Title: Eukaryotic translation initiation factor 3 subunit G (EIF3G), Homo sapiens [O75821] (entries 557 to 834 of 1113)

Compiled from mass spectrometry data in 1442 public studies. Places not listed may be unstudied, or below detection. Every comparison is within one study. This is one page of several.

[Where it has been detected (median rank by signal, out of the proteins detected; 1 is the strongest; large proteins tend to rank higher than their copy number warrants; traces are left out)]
  melanoma — rank 1400 of 7300 (3 studies, 290 to 1600)
  gingival crevicular fluid (Homo sapiens with microbial community) — rank 810 of 2500 (1 study)
  induced hepatocytes — rank 1200 of 5900 (1 study)
  HFF-1 cells (Homo sapiens with Human betaherpesvirus 5) — rank 1200 of 5100 (1 study)
  kidney organoids — rank 1000 of 3800 (2 studies, 840 to 1200)
  lung airway cells — rank 630 of 1500 (1 study)
  OKF6/TERT1 cells — rank 1100 of 4100 (1 study)
  Hs 766T cells — rank 810 of 2400 (2 studies, 720 to 890)
  LM3 cells — rank 1200 of 5300 (1 study)
  VL-17A cells — rank 1300 of 6100 (1 study)
  SUIT-2.028 cells — rank 690 of 1700 (1 study)
  iPSC-derived cardiac cells — rank 1400 of 6800 (1 study)
  RPTEC/TERT1 cells — rank 960 of 3300 (2 studies, 840 to 1100)
  C-33 A cells — rank 610 of 1400 (1 study)
  colon — rank 1100 of 4300 (9 studies, middle half 1000 to 1600)
  astrocytes (Homo sapiens with Severe acute respiratory syndrome coronavirus 2) — rank 1200 of 5600 (1 study)
  H441 cells — rank 1400 of 7600 (3 studies, 880 to 2000)
  astrocytes (Homo sapiens with Human immunodeficiency virus 1 with Severe acute respiratory syndrome coronavirus 2) — rank 1200 of 5600 (1 study)
  monocyte-derived dendritic cells — rank 770 of 2100 (1 study)
  cerebral organoids — rank 1300 of 5700 (8 studies, middle half 1100 to 1400)
  iPSC-derived cardiomyocytes — rank 1100 of 4600 (8 studies, middle half 890 to 1300)
  podocytes — rank 870 of 2700 (2 studies, 600 to 1100)
  jejunal enterocytes — rank 1300 of 6200 (1 study)
  iPS cells — rank 990 of 3400 (5 studies, 320 to 1300)
  HCC1937 cells — rank 1100 of 4100 (1 study)
  skeletal muscle myotubes — rank 1000 of 3400 (2 studies, 770 to 1200)
  monocyte-derived mature dendritic cells (Homo sapiens with Human alphaherpesvirus 1) — rank 1100 of 3900 (1 study)
  OSU-CLL cells — rank 500 of 840 (1 study)
  brown adipocytes — rank 950 of 3100 (1 study)
  chronic lymphocytic leukemia cells — rank 1100 of 3800 (3 studies, 940 to 1700)
  cortical plate — rank 870 of 2600 (1 study)
  enteroids — rank 1400 of 6300 (1 study)
  glioblastoma cells — rank 1000 of 3600 (7 studies, 600 to 2200)
  CuFi-5 cells — rank 1000 of 3700 (1 study)
  neural stem cell spheroids — rank 890 of 2600 (1 study)
  HEK293T cells (Homo sapiens with Human immunodeficiency virus 2) — rank 520 of 890 (1 study)
  OCI cells — rank 930 of 2900 (1 study)
  iPSC-derived astrocytes — rank 1400 of 6800 (4 studies, 620 to 2500)
  liver spheroids — rank 1300 of 5900 (1 study)
  MDA-MB-415 cells — rank 1100 of 4000 (1 study)
  monocyte-derived mature dendritic cells (Homo sapiens with Human alphaherpesvirus 2) — rank 1100 of 3900 (1 study)
  UPMM2 cells — rank 960 of 3000 (1 study)
  LGG275 astrocytoma cells — rank 1300 of 5300 (1 study)
  epidermis — rank 830 of 2200 (2 studies, 770 to 900)
  Burkitt lymphoma tumor — rank 1200 of 4900 (1 study)
  umbilical cord blood — rank 820 of 2200 (1 study)
  ventricular zone — rank 900 of 2600 (1 study)
  HEK293T cells (Homo sapiens with Human immunodeficiency virus 1) — rank 530 of 890 (1 study)
  bone marrow mesenchymal progenitor cells — rank 1000 of 3500 (1 study)
  induced regulatory T cells — rank 1100 of 3500 (1 study)
  brain organoids (Homo sapiens with Oropouche virus) — rank 1300 of 5200 (1 study)
  MDA-MB-436 cells — rank 720 of 1600 (1 study)
  glioblastoma primary cells — rank 1000 of 3200 (1 study)
  bone marrow mesenchymal stromal cells — rank 1300 of 4800 (2 studies, 1200 to 1300)
  Huh7 cells (Homo sapiens with Zika virus) — rank 770 of 1800 (1 study)
  pancreatic islets — rank 1200 of 4700 (3 studies, 720 to 1500)
  K029A cells — rank 1500 of 6600 (1 study)
  iPSC-derived macrophages — rank 1200 of 4500 (4 studies, 820 to 3400)
  blood serum — rank 660 of 1300 (1 study)
  bone marrow leukemic blasts — rank 850 of 2200 (1 study)
  colon organoids — rank 1100 of 3300 (3 studies, 830 to 1300)
  MD55A3 cells — rank 1600 of 7700 (1 study)
  BxPC-3 cells — rank 1100 of 3300 (3 studies, 950 to 1100)
  stem cell-derived cardiomyocyte aggregates — rank 1200 of 4000 (1 study)
  glioblastoma tumor — rank 1000 of 3100 (1 study)
  1411H cells — rank 840 of 2100 (1 study)
  liver microtissues — rank 670 of 1300 (1 study)
  spleen — rank 1000 of 3200 (1 study)
  monocyte-derived macrophages — rank 1300 of 5000 (8 studies, middle half 1100 to 1800)
  frontal lobe — rank 1000 of 3000 (1 study)
  THP-1 macrophages (Homo sapiens with Vaccinia virus) — rank 1600 of 7200 (1 study)
  pelvis bone marrow — rank 1400 of 5500 (1 study)
  mature monocyte-derived dendritic cells (Homo sapiens with human herpesvirus 2) — rank 1200 of 3800 (1 study)
  adrenal gland — rank 1500 of 6300 (3 studies, 520 to 1600)
  iPSC-derived podocytes — rank 1100 of 3400 (1 study)
  HFE145 cells — rank 920 of 2400 (1 study)
  lung — rank 1100 of 3400 (9 studies, middle half 790 to 1300)
  pancreatic duct-like organoids — rank 1400 of 5200 (2 studies, 1300 to 1400)
  cultured adipocytes — rank 1500 of 6000 (1 study)
  NCI-H292 cells — rank 850 of 2000 (1 study)
  coronary artery smooth muscle cells — rank 1100 of 3600 (2 studies, 1100 to 1200)
  ovarian carcinoma — rank 1300 of 4400 (1 study)
  iPSC-derived midbrain progenitor cells — rank 1600 of 6700 (1 study)
  OV231 cells — rank 1600 of 7200 (1 study)
  Capan-2 cells — rank 950 of 2400 (3 studies, 940 to 1500)
  HPAC cells — rank 950 of 2400 (3 studies, 850 to 1100)
  T47D cells — rank 1300 of 4300 (8 studies, middle half 700 to 1500)
  patient-derived glioblastoma cells — rank 1200 of 4100 (1 study)
  pancreatic tumor — rank 1400 of 5100 (4 studies, 830 to 2100)
  skin — rank 1100 of 3400 (10 studies, middle half 930 to 1400)
  BT-20 cells — rank 1500 of 6000 (2 studies, 1100 to 1900)
  MKN45 cells — rank 960 of 2400 (1 study)
  induced neurons — rank 1500 of 5900 (5 studies, 580 to 2100)
  PeTa cells — rank 1200 of 3700 (1 study)
  hepatic stellate cells — rank 1600 of 6400 (1 study)
  liver metastasis — rank 1700 of 7000 (1 study)
  anterior lens capsule — rank 1500 of 5500 (1 study)
  LNCaP-abl cells — rank 860 of 1900 (1 study)
  iPSC-derived microglia — rank 1400 of 4800 (4 studies, 810 to 1800)
  ascending colon — rank 950 of 2300 (1 study)
  iPSC-derived myoblasts — rank 1500 of 5700 (1 study)
  WI-38 cells — rank 1000 of 2500 (1 study)
  tumor-associated macrophages — rank 1400 of 4700 (2 studies, 1000 to 1700)
  ACH-3P cells — rank 1000 of 2600 (1 study)
  pancreatic tumor epithelium — rank 1100 of 3200 (1 study)
  NCI-H660 cells — rank 2000 of 9500 (1 study)
  monocytes (Homo sapiens with Zika virus) — rank 1100 of 2800 (1 study)
  mammary xenograft tumor (Homo sapiens with Mus musculus) — rank 1800 of 8100 (1 study)
  neuroepithelial stem cells — rank 1200 of 3200 (1 study)
  meninges — rank 1100 of 2800 (2 studies, 660 to 1500)
  type 2 skeletal muscle fibers — rank 900 of 1900 (1 study)
  maternal-fetal contact region — rank 720 of 1200 (1 study)
  embryo — rank 720 of 1200 (1 study)
  CFPAC-1 cells — rank 980 of 2200 (2 studies, 920 to 1000)
  gingival epithelial cells — rank 700 of 1100 (1 study)
  MKL-1 cells (Homo sapiens with Merkel cell polyomavirus) — rank 1300 of 3900 (1 study)
  air-liquid interface bronchial epithelial cultures (Homo sapiens with Rhinovirus C) — rank 920 of 1900 (1 study)
  pancreas — rank 1300 of 3600 (6 studies, 510 to 1500)
  pancreatic ductal adenocarcinoma xenograft (Homo sapiens with Mus musculus) — rank 1100 of 2800 (1 study)
  right atrium — rank 1500 of 5200 (2 studies, 1500 to 1600)
  BPH1 cells — rank 850 of 1600 (1 study)
  lung alveoli — rank 880 of 1700 (1 study)
  low-density neutrophils — rank 1200 of 3200 (1 study)
  honeycomb cyst airway — rank 1300 of 3500 (1 study)
  colon mucosa — rank 1300 of 3700 (4 studies, 1200 to 1700)
  WaGa cells (Homo sapiens with Merkel cell polyomavirus) — rank 1400 of 4200 (1 study)
  placental villi — rank 1200 of 3200 (1 study)
  endometrium — rank 1400 of 4000 (1 study)
  gastric tumor tissue — rank 840 of 1500 (1 study)
  thyroid — rank 1000 of 2100 (2 studies, 980 to 1000)
  breast — rank 1400 of 4200 (4 studies, 920 to 1900)
  cytotrophoblast progenitor cells — rank 1200 of 2900 (1 study)
  H292 cells — rank 900 of 1700 (1 study)
  paraganglioma — rank 1300 of 3500 (1 study)
  tear fluid — rank 1200 of 3000 (5 studies, 880 to 1900)
  hepatocyte spheroids — rank 1300 of 3200 (3 studies, 1200 to 1500)
  bile duct — rank 1500 of 4600 (1 study)
  SaOS-2 cells — rank 1700 of 5400 (2 studies, 900 to 2400)
  intestinal epithelial cell monolayers — rank 1700 of 5500 (1 study)
  left atrium — rank 1600 of 5300 (1 study)
  sperm — rank 1400 of 4000 (7 studies, 920 to 3300)
  gingiva — rank 860 of 1400 (1 study)
  germinal vesicle oocytes — rank 1800 of 6000 (1 study)
  liver — rank 1500 of 4700 (21 studies, middle half 1500 to 1700)
  prostate cancer organoids — rank 1900 of 7100 (1 study)
  pancreatic stroma — rank 1000 of 2000 (1 study)
  olfactory neuroepithelial cells — rank 1200 of 2900 (1 study)
  internal thoracic artery endothelial cells — rank 1300 of 3000 (1 study)
  iPSC-derived midbrain dopaminergic neurons — rank 1900 of 6800 (2 studies, 1600 to 2200)
  skin tumor — rank 1900 of 6500 (1 study)
  kidney — rank 1300 of 3200 (7 studies, 910 to 2000)
  chorionic villi — rank 900 of 1500 (1 study)
  MDA-MB-435 cells — rank 1000 of 2000 (1 study)
  hepatocyte-like cells — rank 1300 of 3300 (1 study)
  iPSC-derived cortical neurons — rank 1700 of 5500 (2 studies, 1300 to 2200)
  CHLA-266 cells — rank 1200 of 2700 (1 study)
  2-cell embryo — rank 1800 of 6100 (1 study)
  high-grade glioma — rank 1400 of 3500 (2 studies, 750 to 2000)
  RH36 cells — rank 1500 of 4300 (1 study)
  endometrial stromal cells — rank 850 of 1300 (1 study)
  Tig120 fibroblasts — rank 1400 of 3500 (1 study)
  Huh7 cells (Homo sapiens with Dengue virus) — rank 1000 of 1800 (1 study)
  adipocytes — rank 1500 of 3700 (2 studies, 1100 to 1800)
  type 1 skeletal muscle fibers — rank 1000 of 1900 (1 study)
  hepatocytes — rank 1400 of 3500 (7 studies, 1300 to 1700)
  fibroblastic foci — rank 1300 of 2700 (1 study)
  low-grade serous ovarian cancer cells — rank 1400 of 3400 (1 study)
  IMR-32 cells — rank 1400 of 3200 (1 study)
  HFFF-TERT fibroblasts (Homo sapiens with human cytomegalovirus) — rank 1900 of 5800 (1 study)
  skeletal muscle — rank 1200 of 2600 (12 studies, middle half 1100 to 1400)
  gingival fibroblasts (Homo sapiens with Human alphaherpesvirus 1) — rank 1800 of 5200 (1 study)
  NUGC-4 cells — rank 1200 of 2300 (1 study)
  dentate gyrus — rank 1700 of 4900 (1 study)
  UMRC-2 cells — rank 1200 of 2400 (1 study)
  synovial membrane — rank 2100 of 7000 (1 study)
  differentiated neurons — rank 1400 of 3200 (1 study)
  cardiac organoids — rank 1800 of 5200 (2 studies, 1600 to 2000)
  differentiated SH-SY5Y cells — rank 920 of 1300 (1 study)
  urinary bladder — rank 1700 of 4600 (1 study)
  surgical drain fluid — rank 1000 of 1700 (1 study)
  diffuse intrinsic pontine glioma cells — rank 1300 of 2600 (1 study)
  interventricular septum — rank 1900 of 5400 (1 study)
  mature scar — rank 970 of 1400 (1 study)
  left ventricle — rank 1800 of 5000 (5 studies, 1500 to 1900)
  blood platelets — rank 1600 of 3700 (2 studies, 1500 to 1600)
  stratum corneum — rank 1600 of 3500 (1 study)
  circulating osteoprogenitor cells — rank 1400 of 2900 (1 study)
  CA1 region of hippocampus — rank 1900 of 5300 (1 study)
  colon submucosa/wall — rank 1400 of 3000 (1 study)
  ileum — rank 1600 of 3500 (1 study)
  HCCLM3 cells — rank 2000 of 5800 (1 study)
  heart left ventricle — rank 1900 of 5500 (3 studies, 1400 to 2100)
  HSMM-C3 cells — rank 1700 of 4100 (1 study)
  perirhinal cortex — rank 1900 of 4900 (1 study)
  kidney tubulointerstitium — rank 2200 of 6800 (1 study)
  MDA-MB-231-LM2 cells — rank 2000 of 5600 (1 study)
  HBLAK cells — rank 1300 of 2400 (1 study)
  brain — rank 1900 of 4900 (4 studies, 670 to 2300)
  platelets — rank 1600 of 3500 (3 studies, 1500 to 1700)
  cerebral cortex — rank 2000 of 5500 (4 studies, 450 to 2400)
  ReN-derived astrocytes — rank 1300 of 2300 (1 study)
  mitral valve — rank 1500 of 3000 (1 study)
  lung microvascular endothelial cells — rank 1800 of 4600 (1 study)
  PEO1 cells — rank 2100 of 6300 (1 study)
  gastric tumor stroma — rank 1100 of 1500 (1 study)
  heart — rank 1800 of 4300 (2 studies, 1600 to 2000)
  thyroid gland — rank 1800 of 4100 (2 studies, 1500 to 2000)
  hippocampal graft (Homo sapiens with Mus musculus) — rank 2400 of 7600 (1 study)
  oral squamous cell carcinoma tissue — rank 1100 of 1700 (1 study)
  frontal cortex — rank 1800 of 4100 (3 studies, 1600 to 2300)
  HepaRG cells — rank 1300 of 2200 (3 studies, 1200 to 1400)
  cortical neurons — rank 1300 of 2200 (1 study)
  placental villi (Homo sapiens with Zika virus) — rank 1600 of 3200 (1 study)
  femoral artery — rank 1700 of 3600 (1 study)
  vertebra bone marrow — rank 2100 of 5400 (1 study)
  BJ fibroblasts — rank 1400 of 2500 (1 study)
  anus — rank 1400 of 2600 (1 study)
  differentiated neural progenitor cells — rank 2200 of 5900 (1 study)
  uterine fluid — rank 1400 of 2400 (1 study)
  dorsolateral prefrontal cortex — rank 1600 of 2800 (1 study)
  cardiac microtissue — rank 1700 of 3300 (1 study)
  CHP-212 cells — rank 1300 of 1900 (1 study)
  epidermis of skin equivalent — rank 1800 of 3700 (1 study)
  prostate tumor orthograft (Homo sapiens with Mus musculus) — rank 1600 of 3000 (1 study)
  muscle-tendon tissue — rank 1600 of 3000 (1 study)
  visceral adipose tissue — rank 1500 of 2500 (1 study)
  bronchoalveolar lavage fluid — rank 1300 of 2000 (1 study)
  cortical organoids — rank 2100 of 4900 (4 studies, 1200 to 3400)
  meningioma — rank 1400 of 2100 (1 study)
  left ventricle myocardium — rank 1600 of 2800 (1 study)
  adipose tissue mast cells — rank 1700 of 3000 (1 study)
  iris — rank 1600 of 2800 (1 study)
  proximal tubular epithelial cells — rank 2500 of 6400 (1 study)
  blood neutrophils — rank 2000 of 4100 (5 studies, 1800 to 2600)
  parietal cortex — rank 1900 of 3700 (1 study)
  soleus muscle — rank 2200 of 4700 (2 studies, 990 to 3300)
  amnion — rank 1500 of 2100 (1 study)
  skin mast cells — rank 1700 of 2900 (1 study)
  olfactory bulb — rank 1700 of 2700 (1 study)
  macrophages — rank 2000 of 3900 (1 study)
  myocardium — rank 1800 of 2800 (1 study)
  skeletal muscle fibers — rank 1700 of 2600 (2 studies, 1300 to 2100)
  occipital cortex — rank 2100 of 3800 (1 study)
  aortic valve — rank 2100 of 3800 (1 study)
  prostate — rank 1700 of 2500 (3 studies, 1300 to 1800)
  myospheres — rank 1700 of 2500 (1 study)
  brainstem organoids — rank 1900 of 3000 (1 study)
  substantia nigra — rank 2400 of 5000 (2 studies, 1900 to 3000)
  medulla oblongata — rank 1800 of 2900 (1 study)
  neutrophils — rank 1900 of 3000 (4 studies, 1700 to 2000)
  cerebellum — rank 2100 of 3700 (1 study)
  sensorimotor cortex — rank 1900 of 3200 (1 study)
  white matter — rank 2400 of 4700 (2 studies, 830 to 3900)
  middle temporal gyrus — rank 2000 of 3200 (1 study)
  entorhinal cortex — rank 2400 of 4800 (1 study)
  premotor cortex — rank 2100 of 3700 (1 study)
  amniotic fluid cells — rank 1800 of 2700 (1 study)
  right atrial appendage — rank 2200 of 3900 (1 study)
  skull bone marrow — rank 2400 of 4300 (1 study)
  kidney cortex — rank 2500 of 4600 (2 studies, 1900 to 3100)
  nasal mucosa — rank 2300 of 4000 (1 study)
  mesangial cells — rank 3100 of 6800 (1 study)
  thoracic aorta — rank 3200 of 6800 (1 study)
  temporal cortex — rank 2900 of 5300 (1 study)
  HFF cells infected with parasites (Toxoplasma gondii with Homo sapiens) — rank 2500 of 4000 (1 study)
  craniopharyngioma — rank 2400 of 3600 (1 study)
  kidney tubules — rank 2900 of 5000 (1 study)
  hippocampus — rank 2800 of 4200 (3 studies, 2600 to 2900)
  prefrontal cortex — rank 4100 of 8500 (1 study)
  nasal epithelium ALI culture (Homo sapiens with Severe acute respiratory syndrome coronavirus 2) — rank 3000 of 4300 (1 study)
  carotid atherosclerotic plaque — rank 3000 of 4400 (1 study)
  D283 Med cells — rank 4600 of 9600 (1 study)

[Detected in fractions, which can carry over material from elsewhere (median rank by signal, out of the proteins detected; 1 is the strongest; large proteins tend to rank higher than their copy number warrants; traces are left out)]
  HEK293F cells, sucrose cushion pellet — rank 160 of 2000 (1 study)
  MCF-12F cells, mitochondria — rank 180 of 2100 (1 study)
  K562 cells, NP-40-soluble fraction — rank 290 of 5400 (1 study)
  IMR-90 cells, soluble fraction — rank 380 of 7100 (1 study)
  MDA-MB-231 cells, mitochondria — rank 220 of 2100 (1 study)
  HEK293 cells, cytosol — rank 280 of 3500 (1 study)